**Streptomyces coelicolor rplT Large ribosomal subunit protein bL20**

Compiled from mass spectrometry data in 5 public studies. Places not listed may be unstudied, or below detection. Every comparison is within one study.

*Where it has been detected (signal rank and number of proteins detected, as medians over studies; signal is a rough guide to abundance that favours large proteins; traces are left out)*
• cultured cells	no. 140 of 1900 (4 studies, 69 to 350)

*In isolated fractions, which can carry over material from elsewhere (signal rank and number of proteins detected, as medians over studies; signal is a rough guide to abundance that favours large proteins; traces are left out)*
• cultured cells, 70S ribosome fraction	no. 32 of 390 (1 study)

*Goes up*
• strain 2H1A vs wild type [Streptomyces coelicolor colonies grown on SFM agar]: 1.5-fold (n=3)
• strain 2H1I vs wild type [Streptomyces coelicolor colonies grown on SFM agar]: 2.2-fold (n=3)
• strain 8H1B vs wild type [Streptomyces coelicolor colonies grown on SFM agar]: 1.7-fold (n=3)
• strain 9H1A vs wild type [Streptomyces coelicolor colonies grown on SFM agar]: 2.5-fold (n=3)
• strain 9H1B vs wild type [Streptomyces coelicolor colonies grown on SFM agar]: 1.6-fold (n=3)